Title: CRK22 (Cysteine-rich receptor-like protein kinase 22), Arabidopsis thaliana

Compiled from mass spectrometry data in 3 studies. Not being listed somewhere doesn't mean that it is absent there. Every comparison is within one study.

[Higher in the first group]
* 150 mM NaCl for 2 days vs untreated, in Col-0, in seedlings of Arabidopsis thaliana Col-0: quantified only in Col-0 salt (n=3)

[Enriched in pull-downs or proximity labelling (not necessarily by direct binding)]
* YFP-RH3 pull-down vs untransformed control, Pst DC3000 hrcC- inoculated, in anti-GFP pull-downs from leaves of adult Arabidopsis thaliana plants inoculated with Pseudomonas syringae pv. tomato DC3000 hrcC-: 3.8x (n=3)

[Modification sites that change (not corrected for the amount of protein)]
* K355 ubiquitination (K-ε-GG) (Q6NQ87): dexamethasone (10 µM, 6 h, VND7 induction) vs mock, in VND7-VP16-GR line, in 10-day-old Arabidopsis thaliana seedlings: quantified only in VND7 mock (n=4)
* K371 ubiquitination (K-ε-GG) (Q6NQ87): dexamethasone (10 µM, 6 h, VND7 induction) vs mock, in VND7-VP16-GR line, in 10-day-old Arabidopsis thaliana seedlings: quantified only in VND7 mock (n=4)